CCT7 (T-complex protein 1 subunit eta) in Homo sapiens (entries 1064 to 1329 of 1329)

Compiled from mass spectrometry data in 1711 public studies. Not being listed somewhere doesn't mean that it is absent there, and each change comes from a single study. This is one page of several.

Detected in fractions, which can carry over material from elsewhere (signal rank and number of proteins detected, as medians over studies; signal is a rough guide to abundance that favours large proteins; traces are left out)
* Jurkat cells, SMA-resistant membranes; no. 220 of 1500 (1 study)
* HEK293T cells, extracellular vesicles; no. 280 of 2300 (4 studies, 200 to 370)
* apoptotic bodies, extracellular vesicles; no. 270 of 2200 (1 study)
* JEG-3 cells, extracellular vesicles; no. 230 of 1600 (1 study)
* MDA-MB-231 cells, extracellular vesicles; no. 250 of 1900 (5 studies, 210 to 430)
* IMR-5 cells, plasma membrane; no. 380 of 4500 (1 study)
* Huh7 cells, nucleus; no. 380 of 4200 (1 study)
* SK-BR-3 cells, membranes; no. 290 of 2500 (1 study)
* BJAB cells, cell surface; no. 180 of 940 (1 study)
* HCC4018 cells, culture medium; no. 230 of 1500 (1 study)
* substantia nigra pars compacta, neuromelanin granules; no. 210 of 1200 (1 study)
* AMO-1 cells, cell surface; no. 310 of 2600 (3 studies, 210 to 500)
* breast adipose tissue, extracellular vesicles; no. 290 of 2300 (1 study)
* HEK293 cells, nucleoplasm; no. 380 of 3700 (2 studies, 370 to 380)
* HEK293 cells, mitochondria; no. 350 of 3100 (6 studies, 130 to 1200)
* H1650 cells, culture medium; no. 170 of 730 (1 study)
* T128 cells, cell surface; no. 330 of 2800 (1 study)
* Caco-2 cells, extracellular vesicles; no. 260 of 1700 (1 study)
* H2228 cells, culture medium; no. 240 of 1300 (1 study)
* pancreatic cancer cell lines, cell surface; no. 380 of 3600 (1 study)
* IMR-90 cells, insoluble fraction; no. 550 of 7300 (1 study)
* fibroblasts, nucleus (Homo sapiens with Murine respirovirus); no. 530 of 6600 (1 study)
* fibroblasts, nucleus; no. 530 of 6600 (1 study)
* KG-1a cells, SMA-resistant membranes; no. 330 of 2700 (1 study)
* cardiac progenitor cells, extracellular vesicles; no. 200 of 960 (2 studies, 200 to 210)
* plasma cells, cell surface; no. 390 of 3500 (1 study)
* H1299 cells, extracellular vesicles; no. 170 of 640 (1 study)
* A431 cells, culture medium; no. 230 of 1100 (1 study)
* COLO 205 cells, culture medium; no. 320 of 2200 (1 study)
* HT-29 cells, culture medium; no. 310 of 2200 (1 study)
* N/TERT keratinocytes, cell surface; no. 360 of 2800 (1 study)
* HEK293F cells, microsomes; no. 400 of 3500 (1 study)
* SHEP21N cells, membranes; no. 390 of 3200 (1 study)
* seminal plasma, extracellular vesicles; no. 330 of 2200 (1 study)
* pancreatic ductal adenocarcinoma cells, secretome; no. 390 of 3100 (1 study)
* iPSC-derived cardiac fibroblast matrix, decellularized extracellular matrix; no. 530 of 5700 (1 study)
* IMR-90 cells, lysosomes; no. 250 of 1300 (1 study)
* HFFF-TERT fibroblasts, cell surface; no. 310 of 1900 (2 studies, 270 to 340)
* metastatic melanoma tissue, extracellular vesicles; no. 550 of 6000 (1 study)
* Caco-2 cells, culture medium; no. 320 of 2100 (2 studies, 310 to 340)
* HT-1197 cells, amyloid fraction; no. 280 of 1500 (1 study)
* brain white matter, myelin; no. 490 of 4600 (1 study)
* keratinocytes, integrin adhesion complexes; no. 280 of 1500 (1 study)
* endometrial tumor, extracellular vesicles; no. 220 of 900 (1 study)
* liver, microsomes; no. 460 of 3800 (1 study)
* RPE1 cells, DNA-protein cross-links; no. 350 of 2200 (1 study)
* NCI-H358 tumoroids, extracellular matrix extract; no. 380 of 2500 (1 study)
* myoblasts, membranes; no. 410 of 3000 (1 study)
* SK-N-BE(2)-C cells, plasma membrane; no. 530 of 4900 (1 study)
* 1411H cells, culture medium; no. 240 of 990 (1 study)
* trophectoderm stem cells, cell surface; no. 240 of 1000 (1 study)
* neuroblastoma tumoroids, culture medium; no. 270 of 1200 (1 study)
* BEAS-2B cells, nucleus; no. 460 of 3600 (1 study)
* bronchial epithelial cells, mucus; no. 490 of 4000 (1 study)
* SU-DHL-5 cells, chromatin; no. 450 of 3400 (1 study)
* T24 cells, extracellular matrix; no. 230 of 880 (1 study)
* platelets, secretome; no. 340 of 1900 (1 study)
* myotubes, culture medium; no. 390 of 2500 (1 study)
* HEK293F cells, sucrose cushion pellet; no. 350 of 2000 (1 study)
* U2OS cells, nucleus; no. 440 of 3100 (1 study)
* ARPE-19 cells, early endosomes; no. 400 of 2600 (1 study)
* hemodialysis filter membrane eluate, eluate; no. 260 of 1000 (1 study)
* OE21 cells, culture medium; no. 280 of 1200 (1 study)
* K562 cells, lysosomal insoluble fraction; no. 480 of 3600 (1 study)
* MM.1S cells, cell surface; no. 430 of 2900 (1 study)
* HepG2 cells, mitochondria; no. 330 of 1700 (1 study)
* nasal epithelial cells, mucus; no. 510 of 4000 (1 study)
* PANC-1 cells, cell surface; no. 310 of 1400 (1 study)
* HEK293 cells, polysome fractions 9-10; no. 450 of 2900 (1 study)
* fibroblasts, mitochondria-enriched membranes; no. 470 of 3100 (1 study)
* HCT116 cells, nucleus; no. 470 of 3100 (4 studies, 110 to 780)
* regulatory T cells, extracellular vesicles; no. 240 of 840 (1 study)
* HS-5 cells, culture medium; no. 370 of 1900 (1 study)
* Man-13 embryonic stem cells, culture medium; no. 410 of 2300 (1 study)
* mammary epithelial cells, ribosomes; no. 250 of 880 (1 study)
* SW480 cells, culture medium; no. 520 of 3700 (2 studies, 240 to 790)
* dental pulp stem cells, culture medium; no. 410 of 2300 (1 study)
* H1299 cells, nuclear inclusions; no. 500 of 3300 (1 study)
* cerebral organoids, extracellular vesicles; no. 320 of 1300 (1 study)
* NCCIT cells, membranes; no. 520 of 3400 (1 study)
* NLF cells, plasma membrane; no. 590 of 4300 (1 study)
* HEK293 cells, exported nanoparticle-condensate complexes; no. 450 of 2500 (1 study)
* A549 cells, culture medium; no. 480 of 2900 (2 studies, 220 to 750)
* substantia nigra, neuromelanin granules; no. 380 of 1800 (1 study)
* neutrophils, cytosol; no. 360 of 1500 (1 study)
* HaCaT cells, culture medium; no. 300 of 1100 (1 study)
* brain, extracellular vesicles; no. 460 of 2400 (2 studies, 250 to 670)
* Caco-2 cells, membranes; no. 480 of 2600 (1 study)
* HaCaT cells, cell surface; no. 310 of 1100 (1 study)
* L363 cells, cell surface; no. 510 of 3000 (1 study)
* fibroblasts, culture medium; no. 340 of 1300 (1 study)
* AC16 cells, extracellular vesicles; no. 430 of 2000 (1 study)
* H1975 cells, culture medium; no. 330 of 1200 (1 study)
* cancer-associated myofibroblasts, culture medium; no. 310 of 1000 (1 study)
* SH-SY5Y cells, plasma membrane; no. 660 of 4600 (1 study)
* appendix, lysosome-enriched fraction; no. 450 of 2100 (1 study)
* umbilical vein endothelial cells, mitochondria; no. 520 of 2900 (1 study)
* induced pluripotent stem cells, mitochondria-enriched membranes; no. 560 of 3300 (1 study)
* MCF10A cells, extracellular vesicles; no. 440 of 2100 (1 study)
* ASC52telo cells, extracellular vesicles; no. 600 of 3700 (1 study)
* keratinocytes, culture medium; no. 400 of 1600 (1 study)
* BV-173 cells, cell surface; no. 500 of 2500 (1 study)
* HBEC34-KT cells, culture medium; no. 370 of 1400 (1 study)
* HEK293 cells, polysome fractions 11-20; no. 480 of 2300 (1 study)
* cerebral cortex, sarkosyl-insoluble fraction; no. 440 of 1800 (1 study)
* neuroblastoma xenograft, plasma membrane; no. 670 of 4300 (1 study)
* brain microvessels, microvessels; no. 420 of 1600 (1 study)
* THP-1 cells, culture medium; no. 460 of 2000 (1 study)
* induced pluripotent stem cells, culture medium; no. 420 of 1600 (1 study)
* K562 cells, lysosomes; no. 640 of 3700 (1 study)
* MIA PaCa-2 cells, cell surface; no. 390 of 1300 (1 study)
* lung, soluble fraction; no. 510 of 2300 (1 study)
* SH-SY5Y cells, cell surface; no. 520 of 2300 (1 study)
* DOK cells, migrasomes; no. 520 of 2300 (1 study)
* umbilical vein endothelial cells, mitochondria (Homo sapiens with Acinetobacter baumannii); no. 550 of 2600 (1 study)
* spinal cord, synaptoneurosomes; no. 810 of 5500 (1 study)
* RPMI 8226 cells, cell surface; no. 590 of 2900 (2 studies, 540 to 650)
* HEK293T cells, mitochondria; no. 580 of 2800 (1 study)
* U2OS cells, mitochondria; no. 510 of 2100 (1 study)
* IMR-90 cells, soluble fraction; no. 980 of 7100 (1 study)
* LS1034 cells, culture medium; no. 890 of 5700 (1 study)
* WI-26 fibroblasts, culture medium; no. 520 of 2000 (1 study)
* HEK293F cells, nucleus; no. 850 of 5100 (1 study)
* 3D bone model, culture medium; no. 560 of 2300 (1 study)
* amniotic fluid, extracellular vesicles; no. 760 of 4100 (2 studies, 640 to 890)
* BxPC-3 cells, culture medium; no. 620 of 2600 (1 study)
* SUP-B15 cells, cell surface; no. 600 of 2300 (1 study)
* retinal pigment epithelium, mitochondria-enriched fraction; no. 800 of 4100 (1 study)
* U2OS cells, microtubule-enriched residue; no. 660 of 2800 (1 study)
* hippocampus, lysis buffer extract; no. 840 of 4300 (1 study)
* KBM-7 cells, chromatin; no. 740 of 3200 (1 study)
* KOPN-8 cells, cell surface; no. 600 of 2100 (1 study)
* iPSC-derived motor neurons, synaptosomes; no. 750 of 3300 (1 study)
* lung adenocarcinoma cell lines, membranes; no. 620 of 2200 (1 study)
* TOM-1 cells, cell surface; no. 640 of 2300 (1 study)
* hippocampus, RIPA buffer extract; no. 870 of 4200 (1 study)
* liver, low-speed pellet; no. 810 of 3600 (1 study)
* SK-N-AS cells, plasma membrane; no. 910 of 4400 (1 study)
* REH cells, cell surface; no. 670 of 2300 (1 study)
* K562 cells, mitochondria insoluble fraction; no. 730 of 2700 (1 study)
* brain, sarkosyl-insoluble fraction; no. 720 of 2500 (1 study)
* SEM cells, cell surface; no. 710 of 2400 (1 study)
* EBV B lymphoblastoid cells, cell surface; no. 770 of 2700 (1 study)
* HAP1 cells, mitochondria; no. 780 of 2700 (1 study)
* HEK293 cells, chromatin; no. 1000 of 4500 (1 study)
* HEK293 cells, Sarkosyl-soluble fraction; no. 990 of 3300 (1 study)
* foreskin fibroblasts, nucleus; no. 1200 of 4500 (1 study)

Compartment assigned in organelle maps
* cytoplasm; MRC-5 cells, fibroblasts, HCT116 cells
* cytosol; NCI-H1568 cells, NCI-H1975 cells, NCI-H2009 cells, NCI-H727 cells, HFFF2 cells, iNeurons

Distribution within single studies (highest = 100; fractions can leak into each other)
* BV-173 cells cell surface 100, SUP-B15 cells cell surface 89, REH cells cell surface 71, KOPN-8 cells cell surface 68, down to BEL-1 cells cell surface 42
* SIG-M5 cells 100, HEL92.1.7 cells 92, MOLM-13 cells 85, EOL-1 cells 84, down to ML-2 cells 32
* fractions of trophectoderm stem cells: whole 100, extracellular vesicles 90, nanovesicles 14
* Jurkat cells 100, HEK293T cells 75, CAL-33 cells 61, SK-N-AS cells 35
* K562 cells 100, Jurkat cells 91, A431 cells 78, NCI-H2030 cells 70, down to MCF7 cells 40
* PANC-1 cells 100, Panc 10.05 cells 71, MIA PaCa-2 cells 55, HPAC cells 48, down to SW1990 cells 37
* PANC-1 cells 100, PANC-1 and stellate cell co-culture 76, pancreatic stellate cells 12
* PANC-1 cells 100, PANC-1 and stellate cell co-culture 88, pancreatic stellate cells 35
* ES-2 cells 100, OVSAHO cells 76, IGROV1 cells 74, JHOC-5 cells 71, down to A2780 cells 45
* reticulocytes 100, bone marrow reticulocytes 62, red blood cells 47
* fractions of neural stem cells: cytosol 100, whole 89, nucleus 38
* fractions of HEK293T cells: microsomes 100, whole 58, REEP5-positive ER membrane vesicles 27
* fractions of HEK293T cells: microsomes 100, whole 57, SEC61b-positive ER membrane vesicles 39

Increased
* PeS-9 (4 µM, 48 h) vs DMSO vehicle — human 22Rv1 prostate cancer cells — 1.7× (n=3)
* EBV infection (4 days) vs uninfected — primary B cells isolated from human peripheral blood and cultured — 1.6× (n=3)
* EBV infection (7 days) vs uninfected — primary B cells isolated from human peripheral blood and cultured — 1.4× (n=3)
* EBV infection (14 days) vs uninfected — primary B cells isolated from human peripheral blood and cultured — 1.4× (n=3)
* EBV infection (28 days) vs uninfected — primary B cells isolated from human peripheral blood and cultured — 1.4× (n=3)
* activated platelet-rich plasma vs platelet-poor plasma — blood plasma fractions of elderly patients after depletion of abundant proteins — 1.5× (n=32)
* RS-35d (20 µM, 24 h) vs DMSO vehicle — human BxPC-3 pancreatic ductal adenocarcinoma cells — 1.8× (n=3)
* SARS-CoV-2 infection (24 h) vs mock — human Calu-3 cells — 2× (n=3)
* cortical organoids (IDMA medium) vs undifferentiated iPSCs — 10-week cortical organoids differentiated from human induced pluripotent stem cells vs human induced pluripotent stem cells (UCLiOO017-A-1 line) — 1.7× (n=3)
* cortical organoids (BrainPhys medium) vs undifferentiated iPSCs — 10-week cortical organoids differentiated from human induced pluripotent stem cells vs human induced pluripotent stem cells (UCLiOO017-A-1 line) — 1.6× (n=3)
* V8 protease (24 h) vs vehicle control — culture medium of human HaCaT keratinocytes — 2.1× (n=5)
* MG132 vs DMSO in cysteine-free medium — human HEK293T cells — 2.1× (n=4)
* HNF4A DNA-binding domain deletion vs wild type, at day 9 — hepatic progenitor cells (day 9 of differentiation) derived from human embryonic stem cells — 3.1× (n=4)
* HNF4A SUMO consensus motif mutant (K365R, D367A) vs wild type, at day 9 — hepatic progenitor cells (day 9 of differentiation) derived from human embryonic stem cells — 2.5× (n=4)
* HNF4A DNA-binding domain deletion vs wild type, at day 16 — immature hepatocytes (day 16 of differentiation) derived from human embryonic stem cells — 3× (n=4)
* iPSC 201B7 vs parental dermal fibroblasts — human induced pluripotent stem cells 201B7 vs human dermal fibroblasts HDF1388 in culture — 2.3× (n=3)
* JC polyomavirus infection (day 28) vs mock infection — small extracellular vesicles from the supernatant of human iPSC-derived astrocytes — 1.7× (n=4)
* chronic BRAF-inhibitor resistant vs parental, both DMSO-treated — human K029A melanoma cells — 1.5× (n=3)
* ATP6V1E1 knockdown vs non-targeting control — lysosomes isolated by Lyso-IP from human K562 CRISPRi cells (total lysosomal extract) — 1.7× (n=3)
* 10 nM crenolanib plus 50 nM HPI-1 vs DMSO control — extracellular vesicles secreted by human MOLM-14 acute myeloid leukemia cells — 1.3× (n=3)
* prostate cancer (all five grades pooled) vs benign prostatic hyperplasia — prostate tissue from men after radical prostatectomy — 1.6× (n=5)
* 48 h after enzymatic dissociation vs undissociated monolayer — human induced pluripotent stem cell-derived retinal pigment epithelium monolayers — 1.4× (n=3)
* psoriatic lesional skin vs healthy skin — skin biopsies of human volunteers and psoriasis patients — 1.7× (n=5)
* 7 days after wounding vs 1 day after wounding — full-thickness skin biopsies from leg wounds of healthy older adults — 1.4× (n=14)
* periprosthetic joint infection vs non-infectious arthroplasty failure — sonicate fluid from arthroplasty components removed at revision surgery from people — 1.9× (n=24)
* Sertoli cell only syndrome vs obstructive azoospermia with normal spermatogenesis — formalin-fixed paraffin-embedded testis biopsies from men with azoospermia — 1.6× (n=9)

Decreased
* HIV-1 and SARS-CoV-2 co-infection vs mock — primary human brain astrocytes cultured from healthy cortical tissue — 1.4× (n=3)
* bone marrow (immature) reticulocytes vs circulating reticulocytes — human bone marrow reticulocytes vs human circulating reticulocytes isolated from peripheral blood — 1.7× (n=4)
* L37AY40A mutant anastellin (30 µM, 24 h) vs untreated — conditioned basal media from primary human coronary artery smooth muscle cells — quantified only in control (n=3)
* STM METTL3 inhibitor vs DMSO — cultured human cells — 1.3× (n=4)
* 30 days of differentiation vs undifferentiated stem cells — human neocortex-derived neuroepithelial stem cell cultures — 1.7× (n=3)
* 60 days of differentiation vs undifferentiated stem cells — human neocortex-derived neuroepithelial stem cell cultures — 1.7× (n=3)
* 90 days of differentiation vs undifferentiated stem cells — human neocortex-derived neuroepithelial stem cell cultures — 1.6× (n=3)
* 120 days of differentiation vs undifferentiated stem cells — human neocortex-derived neuroepithelial stem cell cultures — 1.9× (n=2)
* 3D bioreactor vs 2D plate culture, supermeres — conditioned medium of human DiFi colorectal cancer cells — 3.9× (n=3)
* LAMP2A knockdown vs control — patient-derived human glioblastoma stem cells — 1.6× (n=4)
* MRPS27 knockout vs wild type — human HEK293 cells — 1.8× (n=4)
* MRPS31 knockout vs wild type — human HEK293 cells — 1.6× (n=4)
* cPDS vs untreated — human HEK293T cells — 1.7× (n=5)
* day 12 of hepatogenic differentiation vs day 0 undifferentiated — human induced pluripotent stem cells undergoing hepatogenic differentiation — 2.1× (n=4)
* day 12 of HC3X differentiation vs day 0 undifferentiated — human induced pluripotent stem cells undergoing hepatogenic differentiation — 2.1× (n=4)
* day 20 of HC3X differentiation vs day 0 undifferentiated — human induced pluripotent stem cells undergoing hepatogenic differentiation — 2.2× (n=4)
* narciclasine (24 h) vs DMSO — human HMC3 microglial cells — 1.5× (n=3)
* MERS-CoV infection (24 h) vs mock — human Huh7 hepatoma cells — 1.3× (n=3)
* induced hepatocytes vs iPSCs, both control — induced hepatocytes differentiated from human iPSCs in culture vs human induced pluripotent stem cells — 2.2× (n=5)
* day 4 vs day 0 of neuronal differentiation — H9 human embryonic stem cells differentiating into induced neurons by NGN2 induction — 1.4× (n=2)
* day 6 vs day 0 of neuronal differentiation — H9 human embryonic stem cells differentiating into induced neurons by NGN2 induction — 1.5× (n=2)
* day 8 vs day 0 of neuronal differentiation — H9 human embryonic stem cells differentiating into induced neurons by NGN2 induction — 1.4× (n=2)
* day 10 vs day 0 of neuronal differentiation — H9 human embryonic stem cells differentiating into induced neurons by NGN2 induction — 1.3× (n=2)
* day 12 vs day 0 of neuronal differentiation — H9 human embryonic stem cells differentiating into induced neurons by NGN2 induction — 1.4× (n=2)
* day 7 of differentiation vs day 0 iPSCs — human Ff-I01 iPSCs differentiated into hepatocyte-like cells in 2D culture — 1.6× (n=3)
* day 9 of differentiation vs day 0 iPSCs — human Ff-I01 iPSCs differentiated into hepatocyte-like cells in 2D culture — 1.7× (n=3)
* day 11 of differentiation vs day 0 iPSCs — human Ff-I01 iPSCs differentiated into hepatocyte-like cells in 2D culture — 2.1× (n=3)
* day 13 of differentiation vs day 0 iPSCs — human Ff-I01 iPSCs differentiated into hepatocyte-like cells in 2D culture — 2.8× (n=3); this study has 2 more such comparisons
* differentiation day 3 (72 h) vs proliferating myoblasts (day -1) — immortalized human KM155C25 skeletal muscle satellite cells — 1.5× (n=3)
* differentiation day 4 (96 h) vs proliferating myoblasts (day -1) — immortalized human KM155C25 skeletal muscle satellite cells — 1.6× (n=3)
* palbociclib (7 days) vs DMSO, in serum-containing medium — human MDA-MB-231 breast cancer cells — 1.5× (n=2)
* vvDD-IL2 vaccinia virus infection vs mock — human PANC-1 pancreatic carcinoma cells — 1.5× (n=4)
* erythrocytes vs circulating reticulocytes — human erythrocytes isolated from peripheral blood vs human circulating reticulocytes isolated from peripheral blood — 2.1× (n=4)
* day 3 vs day 0 of neuronal induction, 2D culture — human ReNcell neural stem cells differentiated into neurons — 1.5× (n=2)
* day 8 vs day 0 of neuronal induction, 2D culture — human ReNcell neural stem cells differentiated into neurons — 1.6× (n=2)
* day 18 vs day 0 of neuronal induction, 2D culture — human ReNcell neural stem cells differentiated into neurons — 1.7× (n=2)
* day 18 vs day 0 of neuronal induction, 3D culture — human ReNcell neural stem cells differentiated into neurons — 1.3× (n=2)
* differentiated vs undifferentiated, wild type — human SH-SY5Y neuroblastoma cells — 1.6× (n=3)
* oxaliplatin vs untreated, both with OGT knockdown — human SW620 colorectal cancer cells — 1.7× (n=3)
* TA shRNA knockdown vs wild type (10 days) — human WaGa Merkel cell carcinoma cells — 1.6× (n=3)

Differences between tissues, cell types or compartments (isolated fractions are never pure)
* embryonal carcinoma cells vs foreskin fibroblasts — Homo sapiens — 1.6× higher (n=3)
* anion exchange late peak vs early peak — guanidine-HCl extracts of thoracic aortic aneurysm tissue from patients — 2.3× higher (n=3)
* density fraction 4 (endo-lysosomal-enriched EVs) vs fraction 1 (plasma membrane-enriched EVs) — extracellular vesicles isolated by density gradient from postmortem brain tissue of individuals with Alzheimer's disease — 1.6× higher (n=8)
* P1 subpopulation vs unfractionated bulk sEVs — Homo sapiens cardiac progenitor cells extracellular vesicles — 1.7× lower (n=4)
* nucleus vs cytosol, resting cells — Homo sapiens CD4+ T cells — 3× lower (n=3)
* membrane/organelle fraction vs cytosol, resting cells — Homo sapiens CD4+ T cells — 2.3× lower (n=3)
* nucleus vs cytoplasm in mock-infected cells — Homo sapiens cultured cells — 4.2× lower (n=4)
* exomeres vs extracellular vesicle pellet, 3D culture — conditioned medium of human DiFi colorectal cancer cells — 2.7× lower (n=3)
* supermeres vs extracellular vesicle pellet, 3D culture — conditioned medium of human DiFi colorectal cancer cells — 8.1× lower (n=3)
* fibroblastic foci vs IPF alveoli — laser-capture microdissected formalin-fixed lung tissue from humans — 1.9× higher (n=12)
* nuclear vs cytoplasmic fraction, mock-infected — Homo sapiens foreskin fibroblasts — 3.4× lower (n=3)
* nuclear fraction vs cytoplasmic fraction — Homo sapiens HEK293F cells — 8× lower (n=4)
* microsomes vs cell lysate — human HEK293T cells expressing cleavable epitope-tagged REEP5 — 1.5× higher (n=3)
* microsomes vs cell lysate — human HEK293T cells expressing cleavable epitope-tagged SEC61b — 1.5× higher (n=3)
* liver sinusoidal endothelial cells vs hepatocytes — Homo sapiens — 2.3× higher (n=3)
* MCF-7 vs HEK293 cells — Homo sapiens — 2× lower (n=3)
* nucleus vs whole cell input — human neural stem cells — 2.4× lower (n=4)
* nucleus vs cytosol — human neural stem cells — 2.7× lower (n=4)
* hSYN1::dTomato+ neurons vs SOX2::EGFP+ progenitors at day 60 — Homo sapiens — 1.3× higher (n=3)
* hSYN1::dTomato+ neurons vs SOX2::EGFP+ progenitors at day 90 — Homo sapiens — 1.4× higher (n=3)
* PC3 vs 22RV1 cells, both vehicle controls in full medium — Homo sapiens — 2× higher (n=2)
* red blood cells vs dermal interstitial fluid — Homo sapiens — quantified only in red blood cells (n=5)
* RKO cells vs iPSCs — Homo sapiens — 1.4× lower (n=3)
* small extracellular vesicles vs cell lysate — human SW480 colorectal cancer cells — 2.8× lower (n=3)
* large extracellular vesicles vs cell lysate — human SW480 colorectal cancer cells — 2.7× lower (n=3)
* small extracellular vesicles vs cell lysate — human SW620 colorectal cancer cells — 3.8× lower (n=3)
* large extracellular vesicles vs cell lysate — human SW620 colorectal cancer cells — 2.2× lower (n=3)
* extruded nanovesicles vs whole cell lysate — Homo sapiens trophectoderm stem cells — 8.5× lower (n=5)
* purified myelin vs white matter homogenate — Homo sapiens white matter — 2.6× lower (n=2)
* ZR-75 exosomes vs MCF7 exosomes — Homo sapiens extracellular vesicles — 5.2× higher (n=4)

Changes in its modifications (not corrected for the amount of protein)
* K148 acetylation (Q99832): HDAC3 knockout with catalytically inactive HDAC3 vs wild type — human HAP1 cells — 1.3× lower (n=3)
* K166 ubiquitination (diGly remnant on lysine) (Q99832): CCNF knockout vs wild type — human SH-SY5Y cells — 2.5× lower (n=4)
* K280 acetylation (Q99832): HDAC3 knockout with catalytically inactive HDAC3 vs wild type — human HAP1 cells — 1.4× lower (n=3)
* K47 ubiquitination (diGly remnant on lysine) (Q99832): CCNF knockout vs wild type — human SH-SY5Y cells — 1.6× lower (n=4)
* K55 ubiquitylation (GlyGly on lysine) (Q99832): atrial fibrillation vs sinus rhythm — left atrial appendage tissue of patients undergoing cardiac valve surgery — 1.6× lower (n=3)
* K67 acetylation (Q99832): HDAC3 knockout with catalytically inactive HDAC3 vs wild type — human HAP1 cells — 1.3× lower (n=3)
* K77 acetylation (Q99832): HDAC3 knockout with catalytically inactive HDAC3 vs wild type — human HAP1 cells — 1.5× lower (n=3)
* T4 phosphorylation (Q99832): 10% serum (10 min) vs untreated — human DLD-1 cells — 3.1× lower (n=4)